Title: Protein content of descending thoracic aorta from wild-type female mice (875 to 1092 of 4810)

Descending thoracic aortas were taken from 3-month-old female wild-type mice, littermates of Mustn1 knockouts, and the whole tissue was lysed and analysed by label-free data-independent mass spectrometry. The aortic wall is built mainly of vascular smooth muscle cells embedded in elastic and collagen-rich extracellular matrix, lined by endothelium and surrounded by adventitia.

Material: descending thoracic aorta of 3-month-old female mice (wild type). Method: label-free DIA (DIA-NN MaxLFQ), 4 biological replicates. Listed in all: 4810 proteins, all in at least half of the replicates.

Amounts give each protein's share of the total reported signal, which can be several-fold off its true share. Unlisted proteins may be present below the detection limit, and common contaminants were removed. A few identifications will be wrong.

symbol,accession,protein_name,abundance (ppm),seen_in
Rpl23a,P62751,Large ribosomal subunit protein uL23,140,4/4
Kpnb1,P70168,Importin subunit beta-1,140,4/4
Akr1e2,Q9DCT1,"1,5-anhydro-D-fructose reductase",140,4/4
Snx3,O70492,Sorting nexin-3,140,4/4
Rpl10,Q6ZWV3,Large ribosomal subunit protein uL16,130,4/4
Pdcd6ip,Q9WU78,Programmed cell death 6-interacting protein,130,4/4
Rpl9,P51410,Large ribosomal subunit protein uL6,130,4/4
Plin1,Q8CGN5,Perilipin-1,130,4/4
Bpgm,P15327,Bisphosphoglycerate mutase,130,4/4
Mtap,Q9CQ65,S-methyl-5'-thioadenosine phosphorylase,130,4/4
Ptpa,P58389,Serine/threonine-protein phosphatase 2A activator,130,4/4
Ntn1,O09118,Netrin-1,130,4/4
Q91V76,Q91V76,Ester hydrolase C11orf54 homolog,130,4/4
Hnrnpf,Q9Z2X1,Heterogeneous nuclear ribonucleoprotein F,130,4/4
Glod4,Q9CPV4,Glyoxalase domain-containing protein 4,130,4/4
Rpl38,Q9JJI8,Large ribosomal subunit protein eL38,130,4/4
Clcc1,Q99LI2,Chloride channel CLIC-like protein 1,130,4/4
Copb1,Q9JIF7,Coatomer subunit beta,130,4/4
Rpl14,Q9CR57,Large ribosomal subunit protein eL14,130,4/4
Hdgf,P51859,Hepatoma-derived growth factor,130,4/4
Rab2a,P53994,Ras-related protein Rab-2A,130,4/4
Qdpr,Q8BVI4,Dihydropteridine reductase,130,4/4
Iqgap1,Q9JKF1,Ras GTPase-activating-like protein IQGAP1,130,4/4
Rps7,P62082,Small ribosomal subunit protein eS7,130,4/4
Rab5c,P35278,Ras-related protein Rab-5C,130,4/4
Pacsin2,Q9WVE8,Protein kinase C and casein kinase substrate in neurons protein 2,130,4/4
Lmf1,Q3U3R4,Lipase maturation factor 1,130,3/4
Lypd8l,Q6YI28,EP1,130,4/4
Eml1,Q05BC3,Echinoderm microtubule-associated protein-like 1,130,4/4
Gdi1,P50396,Rab GDP dissociation inhibitor alpha,130,4/4
Mecr,Q9DCS3,"Enoyl-[acyl-carrier-protein] reductase, mitochondrial",130,4/4
Snd1,Q78PY7,Staphylococcal nuclease domain-containing protein 1,130,4/4
Cfh,P06909,Complement factor H,130,4/4
Ndufb11,O09111,"NADH dehydrogenase [ubiquinone] 1 beta subcomplex subunit 11, mitochondrial",130,4/4
Rpl30,P62889,Large ribosomal subunit protein eL30,130,4/4
Kank2,Q8BX02,KN motif and ankyrin repeat domain-containing protein 2,130,4/4
Cuta,Q9CQ89,Protein CutA,130,4/4
Acot13,Q9CQR4,Acyl-coenzyme A thioesterase 13,130,4/4
Hspa2,P17156,Heat shock-related 70 kDa protein 2,130,4/4
Synpo,Q8CC35,Synaptopodin,130,4/4
Lonp1,Q8CGK3,"Lon protease homolog, mitochondrial",130,4/4
Smoc1,Q8BLY1,SPARC-related modular calcium-binding protein 1,130,4/4
Palm,Q9Z0P4,Paralemmin-1,130,4/4
Cpsf3,Q9QXK7,Cleavage and polyadenylation specificity factor subunit 3,130,4/4
Rpl13a,P19253,Large ribosomal subunit protein uL13,130,4/4
Apoo,Q9DCZ4,MICOS complex subunit Mic26,130,4/4
Mug1,P28665,Murinoglobulin-1,130,4/4
Fgb,Q8K0E8,Fibrinogen beta chain,130,4/4
Ethe1,Q9DCM0,"Persulfide dioxygenase ETHE1, mitochondrial",130,4/4
Cnpy2,Q9QXT0,Protein canopy homolog 2,130,4/4
Dynlrb1,P62627,Dynein light chain roadblock-type 1,130,4/4
Lamc1,P02468,Laminin subunit gamma-1,130,4/4
Clybl,Q8R4N0,"Citramalyl-CoA lyase, mitochondrial",130,4/4
Pdcd10,Q8VE70,Programmed cell death protein 10,130,4/4
Syncrip,Q7TMK9,Heterogeneous nuclear ribonucleoprotein Q,130,4/4
Psmb7,P70195,Proteasome subunit beta type-7,130,4/4
Chchd2,Q9D1L0,Coiled-coil-helix-coiled-coil-helix domain-containing protein 2,130,4/4
Acot9,Q9R0X4,"Acyl-coenzyme A thioesterase 9, mitochondrial",130,4/4
Atp2b4,E9Q828,"Isoform of Q6Q477, Calcium-transporting ATPase",130,4/4
Cct5,P80316,T-complex protein 1 subunit epsilon,130,4/4
Rab10,P61027,Ras-related protein Rab-10,130,4/4
Erp44,Q9D1Q6,Endoplasmic reticulum resident protein 44,130,4/4
Tubb4a,Q9D6F9,Tubulin beta-4A chain,130,4/4
Trap1,Q9CQN1,"Heat shock protein 75 kDa, mitochondrial",130,4/4
Clpx,Q9JHS4,"ATP-dependent clpX-like chaperone, mitochondrial",130,4/4
Wars1,P32921,"Tryptophan--tRNA ligase, cytoplasmic",120,4/4
Ndufs8,Q8K3J1,"NADH dehydrogenase [ubiquinone] iron-sulfur protein 8, mitochondrial",120,4/4
Naxe,Q8K4Z3,NAD(P)H-hydrate epimerase,120,4/4
Ranbp1,P34022,Ran-specific GTPase-activating protein,120,4/4
Btf3l4,Q9CQH7,Transcription factor BTF3 homolog 4,120,4/4
Eif2s1,Q6ZWX6,Eukaryotic translation initiation factor 2 subunit 1,120,4/4
Ndufb5,Q9CQH3,"NADH dehydrogenase [ubiquinone] 1 beta subcomplex subunit 5, mitochondrial",120,4/4
Crk,Q64010,Adapter molecule crk,120,4/4
Capg,P24452,Macrophage-capping protein,120,4/4
Capn1,O35350,Calpain-1 catalytic subunit,120,4/4
Add3,Q9QYB5,Gamma-adducin,120,4/4
Hsd11b1,P50172,11-beta-hydroxysteroid dehydrogenase 1,120,4/4
Psmd7,P26516,26S proteasome non-ATPase regulatory subunit 7,120,4/4
Timm13,P62075,Mitochondrial import inner membrane translocase subunit Tim13,120,4/4
Bcat2,O35855,"Branched-chain-amino-acid aminotransferase, mitochondrial",120,4/4
Nucks1,Q80XU3,Nuclear ubiquitous casein and cyclin-dependent kinase substrate 1,120,4/4
Tcp1,P11983,T-complex protein 1 subunit alpha,120,4/4
Comt,O88587,Catechol O-methyltransferase,120,4/4
Nap1l4,Q78ZA7,Nucleosome assembly protein 1-like 4,120,4/4
F3,P20352,Tissue factor,120,4/4
Rplp1,P47955,Large ribosomal subunit protein P1,120,4/4
G3bp1,P97855,Ras GTPase-activating protein-binding protein 1,120,4/4
Suclg2,Q9Z2I8,"Succinate--CoA ligase [GDP-forming] subunit beta, mitochondrial",120,4/4
Cct6a,P80317,T-complex protein 1 subunit zeta,120,4/4
Rcn1,Q05186,Reticulocalbin-1,120,4/4
Atp5mc2,P56383,"ATP synthase F(0) complex subunit C2, mitochondrial",120,2/4
Rps8,P62242,Small ribosomal subunit protein eS8,120,4/4
Utrn,E9Q6R7,Protein Utrn,120,4/4
Rps27,Q6ZWU9,Small ribosomal subunit protein eS27,120,4/4
Septin11,Q8C1B7,Septin-11,120,4/4
Dbnl,Q62418,Drebrin-like protein,120,4/4
Lama4,P97927,Laminin subunit alpha-4,120,4/4
Apoh,Q01339,Beta-2-glycoprotein 1,120,4/4
Gc,P21614,Vitamin D-binding protein,120,4/4
Podn,Q7TQ62,Podocan,120,4/4
Cand1,Q6ZQ38,Cullin-associated NEDD8-dissociated protein 1,120,4/4
Blmh,Q8R016,Bleomycin hydrolase,120,4/4
Tom1,O88746,Target of Myb1 membrane trafficking protein,120,4/4
Tsn,Q62348,Translin,120,4/4
Ddx1,Q91VR5,ATP-dependent RNA helicase DDX1,120,4/4
Stab1,Q8R4Y4,Stabilin-1,120,4/4
Crat,P47934,Carnitine O-acetyltransferase,120,4/4
Sntb1,Q99L88,Beta-1-syntrophin,120,4/4
Vars1,Q9Z1Q9,Valine--tRNA ligase,120,4/4
Cpa3,P15089,Mast cell carboxypeptidase A,120,4/4
Sgcg,P82348,Gamma-sarcoglycan,120,4/4
Hspa12b,Q9CZJ2,Heat shock 70 kDa protein 12B,120,4/4
Gnas,P63094,Guanine nucleotide-binding protein G(s) subunit alpha isoforms short,120,4/4
Cd81,P35762,CD81 antigen,120,4/4
Pf4,Q9Z126,Platelet factor 4,120,4/4
Lxn,P70202,Latexin,120,4/4
Nucb1,Q02819,Nucleobindin-1,120,4/4
Kif5b,Q61768,Kinesin-1 heavy chain,120,4/4
Igkv1-110,A0A0B4J1I0,"Isoform of F6XWB2, Protein Igkv1-99",120,4/4
Isg15,Q64339,Ubiquitin-like protein ISG15,120,4/4
Ndufb6,Q3UIU2,NADH dehydrogenase [ubiquinone] 1 beta subcomplex subunit 6,120,4/4
Efhd1,Q9D4J1,EF-hand domain-containing protein D1,120,4/4
Ndufa5,Q9CPP6,NADH dehydrogenase [ubiquinone] 1 alpha subcomplex subunit 5,120,4/4
Ndufa7,Q9Z1P6,NADH dehydrogenase [ubiquinone] 1 alpha subcomplex subunit 7,120,4/4
Itgb5,O70309,Integrin beta-5,120,4/4
Rab18,P35293,Ras-related protein Rab-18,120,4/4
Fbln1,Q08879,Fibulin-1,120,4/4
Aldh9a1,Q9JLJ2,4-trimethylaminobutyraldehyde dehydrogenase,120,4/4
Otub1,Q7TQI3,Ubiquitin thioesterase OTUB1,120,4/4
Sgce,O70258,Epsilon-sarcoglycan,120,4/4
Fam162a,Q9D6U8,Protein FAM162A,120,4/4
Dnaja1,P63037,DnaJ homolog subfamily A member 1,120,4/4
Rpl3,P27659,Large ribosomal subunit protein uL3,120,4/4
Lcp1,Q61233,Plastin-2,120,4/4
Tns3,Q5SSZ5,Tensin-3,120,4/4
Prpf19,Q99KP6,Pre-mRNA-processing factor 19,110,4/4
Dync1li1,Q8R1Q8,Cytoplasmic dynein 1 light intermediate chain 1,110,4/4
Nid1,P10493,Nidogen-1,110,4/4
Isyna1,Q9JHU9,Inositol-3-phosphate synthase 1,110,4/4
Ppm1a,P49443,Protein phosphatase 1A,110,4/4
Igkv5-39,A0A075B5M7,"Isoform of A0A0G2JDV4, Protein Igkv5-39",110,4/4
M6pr,P24668,Cation-dependent mannose-6-phosphate receptor,110,4/4
Sec31a,Q3UPL0,Protein transport protein Sec31A,110,4/4
Timm9,Q9WV98,Mitochondrial import inner membrane translocase subunit Tim9,110,4/4
Vtn,P29788,Vitronectin,110,4/4
Aimp1,P31230,Aminoacyl tRNA synthase complex-interacting multifunctional protein 1,110,4/4
Stx7,O70439,Syntaxin-7,110,4/4
Prxl2a,Q9CYH2,Peroxiredoxin-like 2A,110,4/4
Pdcd6,P12815,Programmed cell death protein 6,110,4/4
Ndufa6,Q9CQZ5,NADH dehydrogenase [ubiquinone] 1 alpha subcomplex subunit 6,110,4/4
Snx12,O70493,Sorting nexin-12,110,4/4
Kctd12,Q6WVG3,BTB/POZ domain-containing protein KCTD12,110,4/4
Ndufs7,Q9DC70,"NADH dehydrogenase [ubiquinone] iron-sulfur protein 7, mitochondrial",110,4/4
Cbr1,P48758,Carbonyl reductase [NADPH] 1,110,4/4
Acsf2,Q8VCW8,"Medium-chain acyl-CoA ligase ACSF2, mitochondrial",110,4/4
Cpt1b,Q924X2,"Carnitine O-palmitoyltransferase 1, muscle isoform",110,4/4
Nfix,P70257,Nuclear factor 1 X-type,110,4/4
Tst,P52196,Thiosulfate sulfurtransferase,110,4/4
Bag3,Q9JLV1,BAG family molecular chaperone regulator 3,110,4/4
Mpc2,Q9D023,Mitochondrial pyruvate carrier 2,110,4/4
Hibch,Q8QZS1,"3-hydroxyisobutyryl-CoA hydrolase, mitochondrial",110,4/4
Ebp,P70245,"3-beta-hydroxysteroid-Delta(8),Delta(7)-isomerase",110,4/4
Tecr,Q9CY27,Very-long-chain enoyl-CoA reductase,110,4/4
Lman1,Q9D0F3,Protein ERGIC-53,110,4/4
Steap4,Q923B6,Metalloreductase STEAP4,110,4/4
Rbpms,Q9WVB0,RNA-binding protein with multiple splicing,110,4/4
Tuba4a,P68368,Tubulin alpha-4A chain,110,4/4
Serpinb9,O08797,Protein Serpinb9,110,4/4
Dtna,Q9D2N4,Dystrobrevin alpha,110,4/4
Nipsnap2,O55126,Protein NipSnap homolog 2,110,4/4
Itgav,P43406,Integrin alpha-V,110,4/4
Coq9,Q8K1Z0,"Ubiquinone biosynthesis protein COQ9, mitochondrial",110,4/4
Rpl35,Q6ZWV7,Large ribosomal subunit protein uL29,110,4/4
Dnm2,P39054,Dynamin-2,110,4/4
Srm,Q64674,Spermidine synthase,110,4/4
Hagh,Q99KB8,"Hydroxyacylglutathione hydrolase, mitochondrial",110,4/4
Lima1,Q9ERG0,LIM domain and actin-binding protein 1,110,4/4
Pcolce,Q61398,Procollagen C-endopeptidase enhancer 1,110,4/4
Naca,P70670,"Nascent polypeptide-associated complex subunit alpha, muscle-specific form",110,4/4
Ndufa12,Q7TMF3,NADH dehydrogenase [ubiquinone] 1 alpha subcomplex subunit 12,110,4/4
Gucy1a1,Q9ERL9,Guanylate cyclase soluble subunit alpha-1,110,4/4
Eif6,O55135,Eukaryotic translation initiation factor 6,110,4/4
Vps52,Q8C754,Vacuolar protein sorting-associated protein 52 homolog,110,4/4
Csad,Q9DBE0,Cysteine sulfinic acid decarboxylase,110,4/4
Cd47,Q61735,Leukocyte surface antigen CD47,110,4/4
Nfia,Q02780,Nuclear factor 1 A-type,110,4/4
Ppa2,Q91VM9,"Inorganic pyrophosphatase 2, mitochondrial",110,4/4
Ensa,P60840,Alpha-endosulfine,110,4/4
Sec22b,O08547,Vesicle-trafficking protein SEC22b,110,4/4
Stxbp1,O08599,Syntaxin-binding protein 1,110,4/4
Dhrs1,Q99L04,Dehydrogenase/reductase SDR family member 1,110,4/4
Col12a1,Q60847,Collagen alpha-1(XII) chain,110,4/4
Rnpep,Q8VCT3,Aminopeptidase B,110,4/4
Tmed4,Q8R1V4,Transmembrane emp24 domain-containing protein 4,110,4/4
Gda,Q9R111,Guanine deaminase,110,4/4
Ighg3,A0A075B5P5,Protein Ighg3,110,4/4
Dnpep,Q9Z2W0,Aspartyl aminopeptidase,110,4/4
Rbm14,Q8C2Q3,RNA-binding protein 14,110,4/4
Slc44a2,Q8BY89,Choline transporter-like protein 2,110,4/4
Ago2,Q8CJG0,Protein argonaute-2,110,4/4
Txnl1,Q8CDN6,Thioredoxin-like protein 1,110,4/4
Ssr4,Q62186,Translocon-associated protein subunit delta,110,4/4
Ddx3x,Q62167,ATP-dependent RNA helicase DDX3X,100,4/4
Bpnt1,Q9Z0S1,"3'(2'),5'-bisphosphate nucleotidase 1",100,4/4
Fam114a1,Q9D281,Protein Noxp20,100,4/4
Rdx,P26043,Radixin,100,4/4
Gsto1,O09131,Glutathione S-transferase omega-1,100,4/4
Rbm3,O89086,RNA-binding protein 3,100,4/4
Dnajc3,Q91YW3,DnaJ homolog subfamily C member 3,100,4/4
Cct7,P80313,T-complex protein 1 subunit eta,100,4/4
Rad23b,P54728,UV excision repair protein RAD23 homolog B,100,4/4
Get3,O54984,ATPase GET3,100,4/4
Rbm39,Q8VH51,RNA-binding protein 39,100,4/4
Tmed2,Q9R0Q3,Transmembrane emp24 domain-containing protein 2,100,4/4
Gsta4,P24472,Glutathione S-transferase A4,100,4/4
Steap3,Q8CI59,Metalloreductase STEAP3,100,4/4
Psmd2,Q8VDM4,26S proteasome non-ATPase regulatory subunit 2,100,4/4
Slc25a10,Q9QZD8,Mitochondrial dicarboxylate carrier,100,4/4